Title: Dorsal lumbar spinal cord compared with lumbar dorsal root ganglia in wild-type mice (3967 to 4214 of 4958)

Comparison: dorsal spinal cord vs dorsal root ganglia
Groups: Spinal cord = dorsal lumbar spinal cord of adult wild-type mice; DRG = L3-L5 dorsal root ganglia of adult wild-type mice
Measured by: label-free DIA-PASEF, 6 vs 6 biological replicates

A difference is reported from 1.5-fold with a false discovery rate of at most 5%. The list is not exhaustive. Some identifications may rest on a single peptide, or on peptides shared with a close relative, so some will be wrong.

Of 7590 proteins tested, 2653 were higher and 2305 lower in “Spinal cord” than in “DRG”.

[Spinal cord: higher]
Cox7c, Cytochrome c oxidase subunit 7C, mitochondrial — 1.8-fold, 6/6 agree, q=0.0004
Mtch2, Mitochondrial carrier homolog 2 — 1.8-fold, 6/6 agree, q=3e-10
Dennd1a, DENN domain-containing protein 1A — 1.8-fold, 6/6 agree, q=9e-08
Numb, Protein numb homolog — 1.8-fold, 6/6 agree, q=5e-09
Cdk14, Cyclin-dependent kinase 14 — 1.8-fold, 6/6 agree, q=3e-10
Actr2, Actin-related protein 2 — 1.8-fold, 6/6 agree, q=2e-09
D3Ertd751e, UPF0462 protein C4orf33 homolog — 1.8-fold, 6/6 agree, q=6e-07
Coasy, Bifunctional coenzyme A synthase — 1.8-fold, 6/6 agree, q=9e-10
Ccdc43, Coiled-coil domain-containing protein 43 — 1.8-fold, 6/6 agree, q=7e-06
Hdhd5, Haloacid dehalogenase-like hydrolase domain-containing 5 — 1.8-fold, 6/6 agree, q=4e-09
Ubl3, Ubiquitin-like protein 3 — 1.8-fold, 6/6 agree, q=7e-08
Pdcd6, Programmed cell death protein 6 — 1.8-fold, 6/6 agree, q=2e-08
Isyna1, Inositol-3-phosphate synthase 1 — 1.8-fold, 6/6 agree, q=6e-09
Nat8l, N-acetylaspartate synthetase — 1.8-fold, 6/6 agree, q=7e-08
Ndufaf3, NADH dehydrogenase [ubiquinone] 1 alpha subcomplex assembly factor 3 — 1.8-fold, 6/6 agree, q=8e-10
Mtx2, Metaxin-2 — 1.8-fold, 6/6 agree, q=2e-08
Ppa1, Inorganic pyrophosphatase — 1.8-fold, 6/6 agree, q=2e-08
Sort1, Sortilin — 1.8-fold, 6/6 agree, q=7e-09
Pik3r1, Phosphatidylinositol 3-kinase regulatory subunit alpha — 1.8-fold, 6/6 agree, q=1e-09
Slc25a19, Mitochondrial thiamine pyrophosphate carrier — 1.8-fold, 6/6 agree, q=5e-08
Csnk1g3, Casein kinase I isoform gamma-3 — 1.8-fold, 6/6 agree, q=2e-05
Isca1, Iron-sulfur cluster assembly 1 homolog, mitochondrial — 1.8-fold, 6/6 agree, q=1e-07
Cttnbp2, Cortactin-binding protein 2 — 1.8-fold, 6/6 agree, q=2e-07
Skt, Sickle tail protein — 1.8-fold, 6/6 agree, q=5e-10
Ddhd2, Triacylglycerol hydrolase DDHD2 — 1.8-fold, 6/6 agree, q=1e-08
Snx6, Sorting nexin-6 — 1.8-fold, 6/6 agree, q=5e-10
Pycr2, Pyrroline-5-carboxylate reductase 2 — 1.8-fold, 6/6 agree, q=1e-06
Ctbp2, C-terminal-binding protein 2 — 1.8-fold, 6/6 agree, q=3e-09
Trappc5, Trafficking protein particle complex subunit 5 — 1.8-fold, 6/6 agree, q=8e-07
Gspt1/Gspt2, Eukaryotic peptide chain release factor GTP-binding subunit ERF3A — 1.8-fold, 6/6 agree, q=3e-10
Mtco1, Cytochrome c oxidase subunit 1 — 1.8-fold, 6/6 agree, q=1e-05
H2-Q10, H-2 class I histocompatibility antigen, Q10 alpha chain — 1.8-fold, 6/6 agree, q=8e-06
Sez6l2, Seizure 6-like protein 2 — 1.8-fold, 6/6 agree, q=3e-09
R3hdm2, R3H domain-containing protein 2 — 1.8-fold, 6/6 agree, q=0.0004
Hmbs, Porphobilinogen deaminase — 1.8-fold, 6/6 agree, q=9e-07
Mtmr10, Myotubularin-related protein 10 — 1.8-fold, 6/6 agree, q=1e-06
Alox12, Polyunsaturated fatty acid lipoxygenase ALOX12 — 1.8-fold, 5/5 agree, q=5e-05
Adck1, AarF domain-containing protein kinase 1 — 1.8-fold, 6/6 agree, q=5e-09
Phkb, Phosphorylase b kinase regulatory subunit beta — 1.8-fold, 6/6 agree, q=2e-09
Cdh5, Cadherin-5 — 1.8-fold, 6/6 agree, q=3e-08
Atp5mf, ATP synthase F(0) complex subunit f, mitochondrial — 1.8-fold, 6/6 agree, q=0.004
Tatdn1, Deoxyribonuclease TATDN1 — 1.8-fold, 6/6 agree, q=7e-06
Lrrc57, Leucine-rich repeat-containing protein 57 — 1.8-fold, 6/6 agree, q=1e-08
Tbc1d7, TBC1 domain family member 7 — 1.8-fold, 6/6 agree, q=4e-05
Cstb, Cystatin-B — 1.8-fold, 6/6 agree, q=5e-06
Arl10, ADP-ribosylation factor-like protein 10 — 1.8-fold, 6/6 agree, q=5e-08
Ptrh1, Probable peptidyl-tRNA hydrolase — 1.8-fold, 2/2 agree, q=0.007
Ecsit, Evolutionarily conserved signaling intermediate in Toll pathway, mitochondrial — 1.8-fold, 6/6 agree, q=6e-10
Kiaa1671, Uncharacterized protein KIAA1671 — 1.8-fold, 6/6 agree, q=0.001
Hace1, E3 ubiquitin-protein ligase HACE1 — 1.8-fold, 6/6 agree, q=5e-09
Epg5, Ectopic P granules protein 5 homolog — 1.8-fold, 6/6 agree, q=6e-06
Paip1, Polyadenylate-binding protein-interacting protein 1 — 1.8-fold, 6/6 agree, q=9e-08
Stom, Stomatin — 1.8-fold, 6/6 agree, q=4e-08
Rhof, Rho-related GTP-binding protein RhoF — 1.8-fold, 6/6 agree, q=2e-06
Tfam, Transcription factor A, mitochondrial — 1.8-fold, 6/6 agree, q=2e-08
Dld, Dihydrolipoyl dehydrogenase, mitochondrial — 1.8-fold, 6/6 agree, q=2e-07
Nipal3, NIPA-like protein 3 — 1.8-fold, 6/6 agree, q=2e-06
Adcyap1, Pituitary adenylate cyclase-activating polypeptide — 1.8-fold, 5/5 agree, q=0.003
Camk2a/Camk2b/Camk2d/…, Calcium/calmodulin-dependent protein kinase type II subunit alpha — 1.8-fold, 6/6 agree, q=8e-08
Memo1, Protein MEMO1 — 1.8-fold, 6/6 agree, q=2e-07
Hars1, Histidine--tRNA ligase, cytoplasmic — 1.8-fold, 6/6 agree, q=4e-10
Apbb1, Amyloid beta precursor protein binding family B member 1 — 1.8-fold, 6/6 agree, q=5e-09
Hck, Tyrosine-protein kinase HCK — 1.8-fold, 6/6 agree, q=9e-05
Nnt, NAD(P) transhydrogenase, mitochondrial — 1.8-fold, 6/6 agree, q=1e-09
Tsfm, Elongation factor Ts, mitochondrial — 1.8-fold, 6/6 agree, q=4e-06
Rnf114, E3 ubiquitin-protein ligase RNF114 — 1.8-fold, 6/6 agree, q=2e-08
Ggt7, Glutathione hydrolase 7 — 1.8-fold, 6/6 agree, q=2e-07
Cs, Citrate synthase, mitochondrial — 1.8-fold, 6/6 agree, q=5e-09
Flcn, Folliculin — 1.8-fold, 4/4 agree, q=0.001
Rcan1, Calcipressin-1 — 1.8-fold, 6/6 agree, q=1e-06
Ugt8, 2-hydroxyacylsphingosine 1-beta-galactosyltransferase — 1.8-fold, 6/6 agree, q=2e-06
Rbm39, RNA-binding protein 39 — 1.8-fold, 6/6 agree, q=2e-09
Tamm41, Phosphatidate cytidylyltransferase, mitochondrial — 1.8-fold, 6/6 agree, q=2e-08
Faf2, FAS-associated factor 2 — 1.8-fold, 6/6 agree, q=2e-08
Nudt17, m7GpppN-mRNA hydrolase NUDT17 — 1.8-fold, 6/6 agree, q=0.0006
Akap2 — 1.8-fold, 6/6 agree, q=8e-09
Snx32, Sorting nexin-32 — 1.8-fold, 6/6 agree, q=5e-06
Clybl, Citramalyl-CoA lyase, mitochondrial — 1.8-fold, 6/6 agree, q=9e-11
Sema4b, Semaphorin-4B — 1.8-fold, 6/6 agree, q=6e-08
Slc12a2, Solute carrier family 12 member 2 — 1.8-fold, 6/6 agree, q=5e-08
Pcbd1, Pterin-4-alpha-carbinolamine dehydratase — 1.8-fold, 6/6 agree, q=5e-09
Trim28, Transcription intermediary factor 1-beta — 1.8-fold, 6/6 agree, q=5e-11
Cacna1b, Voltage-dependent N-type calcium channel subunit alpha-1B — 1.8-fold, 6/6 agree, q=2e-05
Ndufb9, NADH dehydrogenase [ubiquinone] 1 beta subcomplex subunit 9 — 1.8-fold, 6/6 agree, q=5e-07
Rwdd4, RWD domain-containing protein 4 — 1.8-fold, 6/6 agree, q=3e-07
Agpat5, 1-acyl-sn-glycerol-3-phosphate acyltransferase epsilon — 1.8-fold, 6/6 agree, q=6e-09
Atp5mg, ATP synthase F(0) complex subunit g, mitochondrial — 1.8-fold, 6/6 agree, q=2e-05
Mapk8ip3/Spag9, C-Jun-amino-terminal kinase-interacting protein 3 — 1.8-fold, 6/6 agree, q=4e-09
Ipo7, Importin-7 — 1.8-fold, 6/6 agree, q=7e-09
Naxe, NAD(P)H-hydrate epimerase — 1.8-fold, 6/6 agree, q=3e-07
Zbtb8os, Protein archease — 1.8-fold, 5/5 agree, q=9e-05
Cuta, Protein CutA — 1.8-fold, 6/6 agree, q=2e-05
Gphn, Gephyrin — 1.8-fold, 6/6 agree, q=3e-09
Fadd, FAS-associated death domain protein — 1.8-fold, 5/5 agree, q=0.0001
Pygb, Glycogen phosphorylase, brain form — 1.8-fold, 6/6 agree, q=4e-09
Mzt2, Mitotic-spindle organizing protein 2 — 1.8-fold, 6/6 agree, q=0.0006
Acad9, Complex I assembly factor ACAD9, mitochondrial — 1.8-fold, 6/6 agree, q=2e-08
Ap3s1, AP-3 complex subunit sigma-1 — 1.8-fold, 6/6 agree, q=9e-08
Cd99l2, CD99 antigen-like protein 2 — 1.8-fold, 6/6 agree, q=0.0003
Appl2, DCC-interacting protein 13-beta — 1.8-fold, 6/6 agree, q=6e-10
Chdh, Choline dehydrogenase, mitochondrial — 1.8-fold, 6/6 agree, q=8e-09
Pank4, 4'-phosphopantetheine phosphatase — 1.8-fold, 6/6 agree, q=7e-09
Chmp7, Charged multivesicular body protein 7 — 1.8-fold, 6/6 agree, q=8e-08
H2bu1 — 1.8-fold, 6/6 agree, q=9e-05
Ccny, Cyclin-Y — 1.8-fold, 6/6 agree, q=3e-07
Haghl, Hydroxyacylglutathione hydrolase-like protein — 1.8-fold, 6/6 agree, q=1e-07
Rnf130, E3 ubiquitin-protein ligase RNF130 — 1.8-fold, 6/6 agree, q=5e-05
Carns1, Carnosine synthase 1 — 1.8-fold, 6/6 agree, q=2e-05
Sptb/Sptbn1, Spectrin beta chain, erythrocytic — 1.8-fold, 6/6 agree, q=6e-05
Nme3, Nucleoside diphosphate kinase 3 — 1.8-fold, 6/6 agree, q=9e-08
Bcas1, Breast carcinoma-amplified sequence 1 homolog — 1.8-fold, 6/6 agree, q=4e-06
Inpp5j, Phosphatidylinositol 4,5-bisphosphate 5-phosphatase A — 1.8-fold, 6/6 agree, q=7e-06
Afg3l1, Mitochondrial inner membrane m-AAA protease component AFG3L1 — 1.8-fold, 6/6 agree, q=0.0002
Prmt2, Protein arginine N-methyltransferase 2 — 1.8-fold, 6/6 agree, q=5e-06
Camk2g, Calcium/calmodulin-dependent protein kinase type II subunit gamma — 1.8-fold, 6/6 agree, q=5e-09
Stxbp3, Syntaxin-binding protein 3 — 1.8-fold, 6/6 agree, q=1e-08
Serinc5, Serine incorporator 5 — 1.8-fold, 5/5 agree, q=7e-05
Flnc, Filamin-C — 1.8-fold, 6/6 agree, q=1e-09
Fundc2, FUN14 domain-containing protein 2 — 1.8-fold, 6/6 agree, q=2e-07
Septin11/Septin6/Septin8, Septin-11 — 1.8-fold, 6/6 agree, q=9e-05
Sdr39u1, Epimerase family protein SDR39U1 — 1.8-fold, 6/6 agree, q=1e-08
Wdr1, WD repeat-containing protein 1 — 1.8-fold, 6/6 agree, q=6e-10
Aspscr1, Tether containing UBX domain for GLUT4 — 1.8-fold, 6/6 agree, q=2e-08
C2cd2, C2 domain-containing protein 2 — 1.8-fold, 6/6 agree, q=4e-08

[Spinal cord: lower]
Htatip2, Protein HTATIP2 — 1.8-fold, 6/6 agree, q=6e-09
Lpin1, Phosphatidate phosphatase LPIN1 — 1.8-fold, 6/6 agree, q=2e-08
Ccdc9, Coiled-coil domain-containing protein 9 — 1.8-fold, 6/6 agree, q=2e-05
Gm2a, Ganglioside GM2 activator — 1.8-fold, 6/6 agree, q=1e-08
Als2, Alsin — 1.8-fold, 6/6 agree, q=2e-06
Ldhd, Probable D-lactate dehydrogenase, mitochondrial — 1.8-fold, 6/6 agree, q=3e-08
Plxnb3, Plexin-B3 — 1.8-fold, 6/6 agree, q=1e-06
Arfgap3, ADP-ribosylation factor GTPase-activating protein 3 — 1.8-fold, 6/6 agree, q=8e-10
Gosr1, Golgi SNAP receptor complex member 1 — 1.8-fold, 6/6 agree, q=5e-08
Ruvbl1, RuvB-like 1 — 1.8-fold, 6/6 agree, q=2e-09
Dst, Dystonin — 1.8-fold, 6/6 agree, q=4e-10
Itpr2, Inositol 1,4,5-trisphosphate-gated calcium channel ITPR2 — 1.8-fold, 6/6 agree, q=1e-08
Nckap1l, Nck-associated protein 1-like — 1.8-fold, 6/6 agree, q=5e-07
P4htm, Transmembrane prolyl 4-hydroxylase — 1.8-fold, 6/6 agree, q=6e-07
Eif2b5, Translation initiation factor eIF2B subunit epsilon — 1.8-fold, 6/6 agree, q=3e-08
Nmd3, 60S ribosomal export protein NMD3 — 1.8-fold, 6/6 agree, q=2e-05
Gtf2i, General transcription factor II-I — 1.8-fold, 6/6 agree, q=2e-08
Tmbim6, Bax inhibitor 1 — 1.7-fold, 4/4 agree, q=0.0009
Sec23a, Protein transport protein Sec23A — 1.7-fold, 6/6 agree, q=1e-09
Ciao3, Cytosolic iron-sulfur assembly component 3 — 1.7-fold, 6/6 agree, q=2e-06
Ddx39b, Spliceosome RNA helicase Ddx39b — 1.7-fold, 6/6 agree, q=3e-07
Alpl, Alkaline phosphatase, tissue-nonspecific isozyme — 1.7-fold, 6/6 agree, q=2e-07
Cbr3, Carbonyl reductase [NADPH] 3 — 1.7-fold, 6/6 agree, q=8e-08
Sart3, Spliceosome associated factor 3, U4/U6 recycling protein — 1.7-fold, 6/6 agree, q=7e-10
Pde11a, Dual 3',5'-cyclic-AMP and -GMP phosphodiesterase 11A — 1.7-fold, 6/6 agree, q=2e-05
Bad, Bcl2-associated agonist of cell death — 1.7-fold, 6/6 agree, q=5e-05
Chkb, Choline/ethanolamine kinase — 1.7-fold, 6/6 agree, q=2e-07
Cdc34, Ubiquitin-conjugating enzyme E2 R1 — 1.7-fold, 6/6 agree, q=5e-05
Ptn, Pleiotrophin — 1.7-fold, 6/6 agree, q=0.0003
Banf1, Barrier-to-autointegration factor — 1.7-fold, 6/6 agree, q=7e-05
Smc1a, Structural maintenance of chromosomes protein 1A — 1.7-fold, 6/6 agree, q=1e-08
Acox3, Peroxisomal acyl-coenzyme A oxidase 3 — 1.7-fold, 6/6 agree, q=5e-10
Serhl, Serine hydrolase-like protein — 1.7-fold, 6/6 agree, q=9e-07
Btbd1, BTB/POZ domain-containing protein 1 — 1.7-fold, 5/5 agree, q=0.0002
Ssrp1, FACT complex subunit SSRP1 — 1.7-fold, 6/6 agree, q=9e-09
Aqr, RNA helicase aquarius — 1.7-fold, 6/6 agree, q=9e-08
Tm9sf1, Transmembrane 9 superfamily member 1 — 1.7-fold, 6/6 agree, q=3e-06
Vps26a, Vacuolar protein sorting-associated protein 26A — 1.7-fold, 6/6 agree, q=1e-08
Clcn6, H(+)/Cl(-) exchange transporter 6 — 1.7-fold, 6/6 agree, q=5e-08
Slc6a13, Sodium- and chloride-dependent GABA transporter 2 — 1.7-fold, 6/6 agree, q=1e-05
Pdcd6ip, Programmed cell death 6-interacting protein — 1.7-fold, 6/6 agree, q=2e-08
Trmt1l, tRNA (guanine(27)-N(2))-dimethyltransferase — 1.7-fold, 6/6 agree, q=0.0006
Fam234a, Protein FAM234A — 1.7-fold, 6/6 agree, q=5e-07
Tmx4, Thioredoxin-related transmembrane protein 4 — 1.7-fold, 6/6 agree, q=6e-07
Trim35, E3 ubiquitin-protein ligase TRIM35 — 1.7-fold, 2/2 agree, q=0.003
Zc3h18, Zinc finger CCCH domain-containing protein 18 — 1.7-fold, 6/6 agree, q=1e-05
Fermt2, Fermitin family homolog 2 — 1.7-fold, 6/6 agree, q=3e-09
Cpsf2, Cleavage and polyadenylation specificity factor subunit 2 — 1.7-fold, 6/6 agree, q=4e-09
Npr2, Atrial natriuretic peptide receptor 2 — 1.7-fold, 6/6 agree, q=3e-07
Rbm25, RNA-binding protein 25 — 1.7-fold, 6/6 agree, q=5e-08
Tm7sf3, Transmembrane 7 superfamily member 3 — 1.7-fold, 6/6 agree, q=0.0001
Tmem9b, Transmembrane protein 9B — 1.7-fold, 6/6 agree, q=8e-06
Map7d2, MAP7 domain-containing protein 2 — 1.7-fold, 6/6 agree, q=3e-10
Pon3, Serum paraoxonase/lactonase 3 — 1.7-fold, 6/6 agree, q=4e-07
Diablo, Diablo IAP-binding mitochondrial protein — 1.7-fold, 6/6 agree, q=3e-05
Sorcs2, VPS10 domain-containing receptor SorCS2 — 1.7-fold, 6/6 agree, q=1e-07
Scd1, Acyl-CoA desaturase 1 — 1.7-fold, 6/6 agree, q=0.0006
Stx5, Syntaxin-5 — 1.7-fold, 6/6 agree, q=1e-06
Oplah, 5-oxoprolinase — 1.7-fold, 6/6 agree, q=2e-10
Srp14, Signal recognition particle 14 kDa protein — 1.7-fold, 6/6 agree, q=1e-07
Gtf2f2, General transcription factor IIF subunit 2 — 1.7-fold, 6/6 agree, q=8e-07
Actn4, Alpha-actinin-4 — 1.7-fold, 6/6 agree, q=9e-08
Kctd3, BTB/POZ domain-containing protein KCTD3 — 1.7-fold, 6/6 agree, q=3e-06
Usp33, Ubiquitin carboxyl-terminal hydrolase 33 — 1.7-fold, 6/6 agree, q=0.002
Scap, Sterol regulatory element-binding protein cleavage-activating protein — 1.7-fold, 6/6 agree, q=3e-05
Hp1bp3, Heterochromatin protein 1-binding protein 3 — 1.7-fold, 6/6 agree, q=3e-08
Vav2, Guanine nucleotide exchange factor VAV2 — 1.7-fold, 6/6 agree, q=0.0002
Borcs6, BLOC-1-related complex subunit 6 — 1.7-fold, 6/6 agree, q=9e-07
Hmgcs1, Hydroxymethylglutaryl-CoA synthase, cytoplasmic — 1.7-fold, 6/6 agree, q=1e-08
Rbpj, Recombining binding protein suppressor of hairless — 1.7-fold, 2/2 agree, q=0.01
Abraxas2, BRISC complex subunit Abraxas 2 — 1.7-fold, 6/6 agree, q=5e-09
Psme1, Proteasome activator complex subunit 1 — 1.7-fold, 6/6 agree, q=0.0001
Polb, DNA polymerase beta — 1.7-fold, 6/6 agree, q=2e-05
Ppp1r18, Phostensin — 1.7-fold, 6/6 agree, q=1e-05
Scamp2, Secretory carrier-associated membrane protein 2 — 1.7-fold, 6/6 agree, q=2e-06
Srsf5, Serine/arginine-rich splicing factor 5 — 1.7-fold, 6/6 agree, q=2e-06
Yif1a, Protein YIF1A — 1.7-fold, 6/6 agree, q=3e-05
Nup88, Nuclear pore complex protein Nup88 — 1.7-fold, 6/6 agree, q=4e-08
Ppp4r2, Serine/threonine-protein phosphatase 4 regulatory subunit 2 — 1.7-fold, 6/6 agree, q=5e-06
Ermp1, Endoplasmic reticulum metallopeptidase 1 — 1.7-fold, 6/6 agree, q=6e-08
Gan, Gigaxonin — 1.7-fold, 6/6 agree, q=9e-09
Tmbim1, Protein lifeguard 3 — 1.7-fold, 6/6 agree, q=0.009
Epb41l2, Band 4.1-like protein 2 — 1.7-fold, 6/6 agree, q=1e-06
Vwa8, von Willebrand factor A domain-containing protein 8 — 1.7-fold, 6/6 agree, q=9e-10
Tbc1d4, TBC1 domain family member 4 — 1.7-fold, 6/6 agree, q=5e-08
Rbp1, Retinol-binding protein 1 — 1.7-fold, 6/6 agree, q=0.001
Tmx3, Protein disulfide-isomerase TMX3 — 1.7-fold, 6/6 agree, q=1e-08
Rpl22l1, Ribosomal protein eL22-like 1 — 1.7-fold, 6/6 agree, q=2e-05
Eif2d, Eukaryotic translation initiation factor 2D — 1.7-fold, 6/6 agree, q=2e-06
Stag2, Cohesin subunit SA-2 — 1.7-fold, 6/6 agree, q=3e-07
Ttc1, Tetratricopeptide repeat protein 1 — 1.7-fold, 6/6 agree, q=3e-07
Phldb1, Pleckstrin homology-like domain family B member 1 — 1.7-fold, 6/6 agree, q=4e-08
Rragc, Ras-related GTP-binding protein C — 1.7-fold, 6/6 agree, q=5e-06
Slc39a7, Zinc transporter SLC39A7 — 1.7-fold, 6/6 agree, q=0.01
Rcbtb2, RCC1 and BTB domain-containing protein 2 — 1.7-fold, 4/4 agree, q=4e-05
Rap1b, Ras-related protein Rap-1b — 1.7-fold, 6/6 agree, q=2e-06
Hnrnpa3, Heterogeneous nuclear ribonucleoprotein A3 — 1.7-fold, 6/6 agree, q=2e-08
Gstt2, Glutathione S-transferase theta-2 — 1.7-fold, 6/6 agree, q=2e-07
Rlbp1, Retinaldehyde-binding protein 1 — 1.7-fold, 6/6 agree, q=3e-05
Kxd1, KxDL motif-containing protein 1 — 1.7-fold, 6/6 agree, q=4e-07
Npepl1, Probable aminopeptidase NPEPL1 — 1.7-fold, 6/6 agree, q=3e-08
Ngly1, Peptide-N(4)-(N-acetyl-beta-glucosaminyl)asparagine amidase — 1.7-fold, 6/6 agree, q=1e-08
Ogfr, Opioid growth factor receptor — 1.7-fold, 6/6 agree, q=6e-05
Sec23b, Protein transport protein Sec23B — 1.7-fold, 6/6 agree, q=2e-08
Txlna, Alpha-taxilin — 1.7-fold, 6/6 agree, q=5e-07
Washc3, WASH complex subunit 3 — 1.7-fold, 6/6 agree, q=1e-06
Chchd2, Coiled-coil-helix-coiled-coil-helix domain-containing protein 2 — 1.7-fold, 6/6 agree, q=0.0001
Rps24, Small ribosomal subunit protein eS24 — 1.7-fold, 6/6 agree, q=0.0001
Bub3, Mitotic checkpoint protein BUB3 — 1.7-fold, 6/6 agree, q=8e-09
Sipa1, Signal-induced proliferation-associated protein 1 — 1.7-fold, 6/6 agree, q=5e-05
Srrt, Serrate RNA effector molecule homolog — 1.7-fold, 6/6 agree, q=2e-08
Dnajb12, DnaJ homolog subfamily B member 12 — 1.7-fold, 6/6 agree, q=1e-09
Psmd2, 26S proteasome non-ATPase regulatory subunit 2 — 1.7-fold, 6/6 agree, q=5e-09
Pgrmc1, Membrane-associated progesterone receptor component 1 — 1.7-fold, 6/6 agree, q=6e-09
Pds5b, Sister chromatid cohesion protein PDS5 homolog B — 1.7-fold, 6/6 agree, q=2e-09
Stxbp2, Syntaxin-binding protein 2 — 1.7-fold, 6/6 agree, q=9e-07
Wdr18, WD repeat-containing protein 18 — 1.7-fold, 6/6 agree, q=4e-07
Paat, ATPase PAAT — 1.7-fold, 5/5 agree, q=0.0002
Hnrnpul1, Heterogeneous nuclear ribonucleoprotein U-like protein 1 — 1.7-fold, 6/6 agree, q=1e-08
Lnpk, Endoplasmic reticulum junction formation protein lunapark — 1.7-fold, 6/6 agree, q=4e-07
Wdr70, WD repeat-containing protein 70 — 1.7-fold, 6/6 agree, q=2e-05
Tbc1d22a, TBC1 domain family member 22A — 1.7-fold, 6/6 agree, q=5e-07
Psme3, Proteasome activator complex subunit 3 — 1.7-fold, 6/6 agree, q=9e-07
Gars1, Glycine--tRNA ligase — 1.7-fold, 6/6 agree, q=1e-09